# MXAN_5455 (TP-1001-like C-terminal domain-containing protein), Myxococcus xanthus [Q1D175]

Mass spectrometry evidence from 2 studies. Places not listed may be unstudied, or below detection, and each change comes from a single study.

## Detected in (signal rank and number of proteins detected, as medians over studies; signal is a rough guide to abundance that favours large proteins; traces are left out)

• cultured cells [rank 2200 of 4500 (2 studies, 2000 to 2300)]

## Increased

• mitomycin C (5 h) vs untreated — exponentially growing suspension cultures of Myxococcus xanthus DK1622 in CTT medium — 1.5x (n=4)

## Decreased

• ddiA deletion vs wild type — exponentially growing suspension cultures of Myxococcus xanthus DK1622 in CTT medium — 2.4x (n=4)
• ddiA deletion vs wild type, both treated with mitomycin C for 5 h — exponentially growing suspension cultures of Myxococcus xanthus DK1622 in CTT medium — 2.8x (n=4)